## Homo sapiens Signal recognition particle receptor subunit beta (SRPRB) (entries 1 to 267 of 1068)

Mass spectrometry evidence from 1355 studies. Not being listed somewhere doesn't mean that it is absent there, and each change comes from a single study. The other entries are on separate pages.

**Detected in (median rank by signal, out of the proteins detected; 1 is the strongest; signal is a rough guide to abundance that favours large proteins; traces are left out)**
  MKN45 cells; #82 of 2400 (1 study)
  NUGC-4 cells; #99 of 2300 (1 study)
  gastric tumor stroma; #170 of 1500 (1 study)
  KYSE-270 cells; #390 of 8300 (1 study)
  gingival epithelial cells; #150 of 1100 (1 study)
  exocrine pancreas; #350 of 5800 (2 studies, 260 to 440)
  pancreas; #280 of 3600 (6 studies, 230 to 1400)
  HFE145 cells; #250 of 2400 (1 study)
  cultured cancer cells; #470 of 8300 (1 study)
  Hs 578T cells; #410 of 5800 (1 study)
  bone marrow stromal stem cells; #330 of 3700 (1 study)
  SW1463 cells; #530 of 8600 (1 study)
  hepatic stellate cells; #470 of 6400 (1 study)
  SU.86.86 cells; #540 of 7900 (1 study)
  Flp-In T-REx 293 cells; #570 of 8300 (1 study)
  liver sinusoidal endothelial cells; #530 of 6800 (1 study)
  bone marrow plasma cells; #460 of 4900 (2 studies, 430 to 500)
  2-cell embryo; #520 of 6100 (1 study)
  germinal vesicle oocytes; #520 of 6000 (1 study)
  A375R cells; #510 of 5600 (1 study)
  hTERT-BJ-5ta fibroblasts; #330 of 2300 (1 study)
  cholangiocytes; #640 of 7500 (1 study)
  proximal tubular epithelial cells; #590 of 6400 (1 study)
  T-REx-293 cells; #630 of 7100 (2 studies, 470 to 790)
  pancreatic islets; #510 of 4700 (3 studies, 460 to 940)
  PEO1 cells; #600 of 6300 (1 study)
  RH36 cells; #490 of 4300 (1 study)
  OV231 cells; #650 of 7200 (1 study)
  CuFi-5 cells; #480 of 3700 (1 study)
  H4 cells; #590 of 5100 (1 study)
  osteoblasts; #700 of 7100 (1 study)
  HaCaT cells (Homo sapiens with Human alphaherpesvirus 1); #630 of 5800 (1 study)
  BLM cells; #750 of 7700 (1 study)
  OVCAR-3 cells; #800 of 8700 (2 studies, 520 to 1100)
  RPMI-8226 cells; #680 of 6200 (2 studies, 500 to 870)
  1BR3-hTERT cells; #750 of 7400 (1 study)
  meningioma; #410 of 2100 (1 study)
  myospheres; #440 of 2500 (1 study)
  IMR-90 cells; #760 of 7500 (1 study)
  KM12 cells; #730 of 6700 (1 study)
  451Lu cells; #560 of 4000 (1 study)
  CD4+ CAR-T cells; #640 of 5100 (1 study)
  gastric cancer cell lines; #780 of 7500 (1 study)
  KMS-34 cells; #610 of 4700 (1 study)
  SK-MEL-147 cells; #810 of 8000 (1 study)
  oocytes; #400 of 1900 (1 study)
  SaOS-2 cells; #760 of 7000 (1 study)
  SCC-25 cells; #520 of 3300 (1 study)
  ERα-CALUX cells; #630 of 4700 (1 study)
  HL-60 cells; #630 of 4600 (6 studies, 490 to 860)
  HT-1080 cells; #660 of 5000 (5 studies, 450 to 890)
  Huh7 cells (Homo sapiens with Severe acute respiratory syndrome coronavirus 2); #720 of 5900 (2 studies, 590 to 840)
  RD cells; #820 of 7700 (2 studies, 720 to 920)
  patient-derived tumoroids; #760 of 6600 (1 study)
  AC16 cells; #760 of 6500 (2 studies, 730 to 800)
  Huh7 cells (Homo sapiens with MERS coronavirus); #790 of 6900 (1 study)
  293T cells (Homo sapiens with Severe acute respiratory syndrome coronavirus 2); #830 of 7600 (1 study)
  SK-N-BE(2)-C cells; #660 of 4700 (1 study)
  placenta barrier model; #810 of 7000 (1 study)
  TIG-3 cells; #790 of 6700 (1 study)
  RERF-LC-KJ cells; #550 of 3300 (1 study)
  PSN1 cells; #910 of 8900 (1 study)
  LS174T cells; #760 of 6000 (1 study)
  Huh7 cells (Homo sapiens with Dengue virus); #420 of 1800 (1 study)
  N/TERT-1 keratinocytes; #810 of 6900 (1 study)
  CHME3 cells; #610 of 3800 (1 study)
  HEK293A cells; #660 of 4400 (1 study)
  HMy2.C1R cells; #880 of 7700 (1 study)
  HPNE cells; #700 of 4900 (1 study)
  SUM159PT cells; #740 of 5600 (6 studies, 580 to 2800)
  duodenum; #340 of 1200 (1 study)
  LS1034 cells; #890 of 7900 (1 study)
  olfactory neuroepithelial cells; #540 of 2900 (1 study)
  limbal epithelial stem cells; #650 of 4100 (1 study)
  Huh7 cells; #830 of 6500 (14 studies, middle half 570 to 1000)
  hepatocytes; #620 of 3500 (7 studies, 350 to 1100)
  prostate tumor orthograft (Homo sapiens with Mus musculus); #560 of 3000 (1 study)
  glioblastoma stem cells; #560 of 2900 (2 studies, 380 to 750)
  RKO cells; #750 of 5200 (9 studies, middle half 720 to 1100)
  H4 neuroglioma cells; #610 of 3500 (1 study)
  VM-Cub-1 cells; #510 of 2400 (1 study)
  PLB-985 cells; #810 of 5900 (1 study)
  SF188 cells; #550 of 2800 (1 study)
  bile duct; #720 of 4600 (1 study)
  BT12 cells; #520 of 2400 (1 study)
  bone marrow mesenchymal stem cells; #670 of 4000 (3 studies, 200 to 680)
  low-density neutrophils; #610 of 3200 (1 study)
  Mono-Mac-6 cells; #840 of 6000 (1 study)
  SK-MEL-28 cells; #910 of 7000 (2 studies, 550 to 1300)
  SK-N-BE(2) cells; #880 of 6600 (2 studies, 520 to 1200)
  dermal fibroblasts; #800 of 5300 (10 studies, middle half 540 to 1200)
  MFM223 and MDA-MB-231 cells; #910 of 6900 (1 study)
  cultured breast cell line; #920 of 6900 (1 study)
  astrocytes (Homo sapiens with Human immunodeficiency virus 1 with Severe acute respiratory syndrome coronavirus 2); #820 of 5600 (1 study)
  amniotic fluid cells; #580 of 2700 (1 study)
  MIA PaCa-2 cells; #800 of 5200 (11 studies, middle half 730 to 1100)
  differentiated neural progenitor cells; #850 of 5900 (1 study)
  Calu-3 cells; #960 of 7400 (2 studies, 430 to 1500)
  bronchoalveolar lavage fluid; #760 of 4600 (1 study)
  A375 cells; #850 of 5900 (14 studies, middle half 570 to 1400)
  THP-1 macrophages (Homo sapiens with Vaccinia virus); #950 of 7200 (1 study)
  HMC3 cells; #1000 of 8100 (2 studies, 650 to 1400)
  cancer-associated fibroblasts; #920 of 6700 (2 studies, 460 to 1400)
  Huh7 cells (Homo sapiens with SARS coronavirus); #900 of 6500 (1 study)
  SNU-C5 cells (Homo sapiens with Escherichia coli); #1100 of 9100 (1 study)
  SW480 cells; #900 of 6500 (9 studies, middle half 880 to 1400)
  HepG2 cells; #860 of 5800 (21 studies, middle half 690 to 960)
  HBLAK cells; #550 of 2400 (1 study)
  A673 cells; #870 of 5900 (2 studies, 620 to 1100)
  hCMEC/D3 cells; #840 of 5500 (2 studies, 710 to 960)
  T24 cells; #860 of 5700 (3 studies, 580 to 920)
  MV4-11 cells; #900 of 6300 (6 studies, 460 to 2000)
  SCC61 cells; #650 of 3300 (1 study)
  NCI-H23 cells; #830 of 5400 (2 studies, 560 to 1100)
  A549 cells (Homo sapiens with Simian adenovirus Y25 with Severe acute respiratory syndrome coronavirus 2); #910 of 6400 (1 study)
  neural stem cells; #1000 of 8400 (2 studies, 760 to 1300)
  HFF-1 cells (Homo sapiens with Human betaherpesvirus 5); #820 of 5100 (1 study)
  CD4+ T cells; #1000 of 7700 (3 studies, 600 to 1500)
  osteosarcoma cells; #970 of 7100 (1 study)
  prostate cancer cells; #780 of 4500 (4 studies, 510 to 1400)
  H1944 cells; #600 of 2700 (1 study)
  skeletal muscle myotubes; #670 of 3400 (2 studies, 670 to 680)
  LNCaP cells; #810 of 5000 (8 studies, middle half 800 to 910)
  Merkel cell carcinoma xenograft tumor (Homo sapiens with Mus musculus); #1200 of 11000 (1 study)
  liver spheroids; #700 of 3700 (2 studies, 570 to 840)
  bladder cancer cell lines; #810 of 4900 (1 study)
  HaCaT cells; #890 of 5800 (5 studies, 370 to 1300)
  MDA-MB-468 cells; #880 of 5600 (5 studies, 530 to 1000)
  A431 cells; #920 of 6200 (4 studies, 460 to 1500)
  KG-1 cells; #910 of 6000 (1 study)
  CHLA-266 cells; #620 of 2700 (1 study)
  iPSC-derived endothelial cells; #970 of 6700 (1 study)
  brain microvascular endothelial cells; #820 of 4900 (5 studies, 680 to 1000)
  astrocytes (Homo sapiens with Severe acute respiratory syndrome coronavirus 2); #880 of 5600 (1 study)
  A1847 cells; #790 of 4400 (1 study)
  leukemic stem/progenitor cells; #1100 of 7800 (1 study)
  OECM-1 cells; #980 of 6700 (1 study)
  exocrine pancreas parenchyma; #600 of 2500 (1 study)
  SK-MEL-2 cells; #970 of 6600 (1 study)
  HUVEC-CS cells; #930 of 5900 (1 study)
  peripheral blood leukemia cells; #910 of 5600 (3 studies, 780 to 1000)
  OE19 cells; #690 of 3200 (1 study)
  mobilized peripheral blood CD34+ cells; #1100 of 8300 (1 study)
  SIG-M5 cells; #930 of 5800 (1 study)
  induced hepatocytes; #930 of 5900 (1 study)
  Huh7 cells (Homo sapiens with Poliovirus); #520 of 1800 (1 study)
  SNU-C5 cells; #1100 of 8000 (1 study)
  ME-1 cells; #930 of 5800 (1 study)
  blastocyst; #940 of 5800 (1 study)
  HUVEC; #960 of 6000 (7 studies, 630 to 2000)
  fibroblasts; #940 of 5700 (6 studies, 430 to 2200)
  NT2 cells; #970 of 6100 (2 studies, 900 to 1000)
  MOLM-13 cells; #870 of 4800 (4 studies, 630 to 1100)
  SUIT-2.028 cells; #520 of 1700 (1 study)
  hepatic progenitor cells; #730 of 3400 (1 study)
  CD8+ CAR-T cells; #1000 of 6400 (1 study)
  colon cancer cells; #980 of 6100 (1 study)
  22Rv1 cells; #890 of 5100 (9 studies, middle half 840 to 1300)
  MM6 cells; #970 of 5900 (1 study)
  PC-3 cells; #960 of 5800 (10 studies, middle half 850 to 1100)
  H1299 cells; #1100 of 7300 (3 studies, 800 to 1100)
  astrocytes; #800 of 4000 (3 studies, 780 to 960)
  ML-2 cells; #970 of 5800 (1 study)
  THP-1 macrophages; #890 of 4800 (8 studies, middle half 750 to 970)
  HFF-1 cells; #870 of 4700 (4 studies, 830 to 1300)
  primary hepatocytes; #900 of 4900 (3 studies, 840 to 1000)
  LN-229 cells; #680 of 2900 (1 study)
  KG-1a cells; #990 of 6000 (1 study)
  AMO-1 cells; #800 of 3900 (2 studies, 480 to 1100)
  SW480 and SW620 cells; #780 of 3700 (1 study)
  Kasumi-1 cells; #930 of 5200 (2 studies, 750 to 1100)
  D283 Med cells; #1300 of 9600 (1 study)
  jejunal enteroids; #1100 of 6700 (1 study)
  LPS141 cells; #1100 of 6600 (1 study)
  H1975 cells; #710 of 3000 (1 study)
  Caco-2 cells; #870 of 4500 (7 studies, 660 to 1700)
  A549-ACE2 cells; #980 of 5700 (3 studies, 880 to 1800)
  DKFZ-BT66 cells; #990 of 5700 (1 study)
  THP-1 cells (Homo sapiens with Semliki Forest virus); #930 of 4900 (1 study)
  SiHa cells (Homo sapiens with Human papillomavirus type 16); #830 of 3900 (1 study)
  GP2d cells; #1000 of 6200 (1 study)
  HepAD38 cells; #880 of 4400 (1 study)
  glioma stem cells; #1100 of 7000 (3 studies, 570 to 1300)
  ABC-1 cells; #760 of 3300 (1 study)
  WPMY-1 cells; #740 of 3100 (1 study)
  293T cells; #970 of 5400 (2 studies, 770 to 1200)
  valve interstitial cells; #1200 of 7600 (1 study)
  Caco-2 cells (Homo sapiens with Severe acute respiratory syndrome coronavirus 2); #950 of 5100 (4 studies, 680 to 1800)
  Tig120 fibroblasts; #780 of 3500 (1 study)
  A549 cells (Homo sapiens with Influenza B virus); #970 of 5300 (1 study)
  microglia; #1100 of 7200 (1 study)
  T47D cells; #820 of 3800 (7 studies, 750 to 1900)
  THP-1 cells; #890 of 4400 (20 studies, middle half 790 to 1000)
  U-87 MG cells; #960 of 5200 (4 studies, 920 to 1200)
  neural progenitor cells; #1100 of 7300 (3 studies, 950 to 1300)
  lentoid bodies; #1300 of 8700 (1 study)
  HFFF2 cells (Homo sapiens with Human betaherpesvirus 5); #1100 of 6800 (1 study)
  dermal microvascular endothelial cells; #1100 of 6700 (2 studies, 940 to 1300)
  bone marrow mesenchymal stromal cells; #940 of 4800 (2 studies, 920 to 970)
  rectal cancer; #860 of 4000 (1 study)
  tumor pericytes; #1000 of 5600 (1 study)
  myotubes; #690 of 2500 (3 studies, 410 to 1600)
  hepatocyte-like cells; #780 of 3300 (1 study)
  SKM-1 cells; #1100 of 6000 (1 study)
  Huh7 cells (Homo sapiens with Zika virus); #580 of 1800 (1 study)
  trophectoderm stem cells; #750 of 3000 (1 study)
  RT-112 cells; #700 of 2600 (1 study)
  MEL202 R625G-DEG cells; #1200 of 7900 (1 study)
  pancreatic cancer cells; #1100 of 6300 (3 studies, 410 to 1500)
  A549 cells (Homo sapiens with Human adenovirus C serotype 5); #1000 of 5600 (1 study)
  SQ20B cells; #780 of 3200 (1 study)
  A549-ACE2 cells (Homo sapiens with Severe acute respiratory syndrome coronavirus 2); #1000 of 5700 (3 studies, 890 to 2200)
  BT-474 cells; #1200 of 7700 (2 studies)
  tumor; #1100 of 6200 (1 study)
  pericytes; #1100 of 6500 (1 study)
  LP-1 cells; #1200 of 8100 (1 study)
  HT-29 cells; #1200 of 7100 (6 studies, 350 to 2100)
  testicular peritubular cells; #700 of 2600 (2 studies, 500 to 900)
  JSQ-3 cells; #790 of 3300 (1 study)
  coronary artery smooth muscle cells; #840 of 3600 (2 studies, 820 to 860)
  GSC456 glioblastoma stem cells; #1200 of 7000 (1 study)
  DAOY cells; #1100 of 5900 (2 studies, 760 to 1400)
  intracellular in epithelial cells (Pseudomonas aeruginosa with Homo sapiens); #910 of 4200 (1 study)
  HEK293T cells; #1000 of 5200 (47 studies, middle half 710 to 1400)
  BE(2)-C cells; #1000 of 5400 (2 studies, 610 to 1500)
  MKN cells; #670 of 2200 (1 study)
  lung adenocarcinoma cells; #1200 of 7100 (2 studies, 1100 to 1300)
  Huh1 cells; #1100 of 5900 (2 studies, 940 to 1200)
  PL-21 cells; #1100 of 5700 (1 study)
  COR-L24 cells; #1300 of 8500 (1 study)
  NCI-H1650 cells; #820 of 3300 (1 study)
  SD-1 cells; #1100 of 5700 (1 study)
  NCI-H1568 cells; #1200 of 7200 (1 study)
  HEL92.1.7 cells; #1100 of 5800 (1 study)
  MD55A3 cells; #1300 of 7700 (1 study)
  lymphoma cell lines; #1400 of 9100 (1 study)
  NCI-H1975 cells; #1100 of 5500 (2 studies, 780 to 1400)
  mesangial cells; #1200 of 6800 (1 study)
  HSMM-C3 cells; #930 of 4100 (1 study)
  tonsil; #1000 of 5000 (1 study)
  DLD-1 cells; #900 of 3800 (9 studies, middle half 740 to 1200)
  iPSC-derived neurons; #1200 of 6800 (6 studies, 640 to 1900)
  LS180 cells; #1500 of 11000 (1 study)
  H441 cells; #1300 of 7600 (3 studies, 850 to 1400)
  liver; #1000 of 4700 (21 studies, middle half 880 to 1300)
  peripheral blood AML blasts; #1100 of 5500 (1 study)
  Ishikawa cells; #1100 of 5400 (2 studies, 860 to 1300)
  Panc-1 cells; #1100 of 5900 (7 studies, 470 to 2000)
  MCF10A cells; #1100 of 5600 (9 studies, middle half 930 to 1300)
  HFF cells infected with parasites (Toxoplasma gondii with Homo sapiens); #930 of 4000 (1 study)
  hepatocyte spheroids; #830 of 3200 (3 studies, 620 to 1000)
  brown adipocytes; #810 of 3100 (1 study)
  MRC-5 cells (Homo sapiens with Simian adenovirus Y25 with Severe acute respiratory syndrome coronavirus 2); #1100 of 5900 (1 study)
  peripheral blood leukocytes; #940 of 4100 (1 study)
  granulosa cells; #940 of 4000 (4 studies, 790 to 1100)
  jejunal enterocytes; #1200 of 6200 (1 study)
  HEK293 cells; #1100 of 5700 (50 studies, middle half 840 to 1300)
  HAP1 cells; #1200 of 7000 (12 studies, middle half 1000 to 1500)
  LM3 cells; #1100 of 5300 (1 study)
  MDA-MB-231-LM2 cells; #1100 of 5600 (1 study)
  Hep3B2.1-7 cells; #1200 of 6600 (1 study)
  skin fibroblasts; #960 of 4100 (9 studies, middle half 920 to 1100)
  pancreatic tumor epithelium; #840 of 3200 (1 study)
  NCI-H660 cells; #1500 of 9500 (1 study)
  MCF7 and T47D cells; #1300 of 7400 (1 study)
  CD34+ bone marrow cells; #960 of 4100 (1 study)
  SK-N-BE(2) cells (Homo sapiens with Human alphaherpesvirus 3); #1100 of 5600 (1 study)